Caenorhabditis elegans CELE_T21D12.12 (BPTI/Kunitz inhibitor domain-containing protein)

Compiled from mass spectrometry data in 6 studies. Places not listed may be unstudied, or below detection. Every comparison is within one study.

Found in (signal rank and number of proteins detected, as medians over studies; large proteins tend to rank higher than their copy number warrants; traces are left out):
- dauer larva: no. 1200 of 3100 (1 study)
- whole body: no. 2000 of 5100 (3 studies, 1600 to 2400)

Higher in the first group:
- UV-B (60 mJ/cm2, 6 h) vs mock treatment, in whole L1 larvae of Caenorhabditis elegans lin-52(n771) mutants: 1.5-fold (n=5)
- daf-2(e1370) vs wild type, both at day 15 of adulthood, in whole adult C. elegans worms: 2.7-fold (n=4)

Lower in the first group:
- L3 larvae (exiting dauer) vs dauer larvae, in whole daf-2(e1370) mutant Caenorhabditis elegans larvae: 80-fold (n=3)
- added Sip1 vs no added chaperone, in soluble fraction of lysate from non-synchronized hsp-17 deletion Caenorhabditis elegans heated at 37 °C: 2.2-fold (n=4)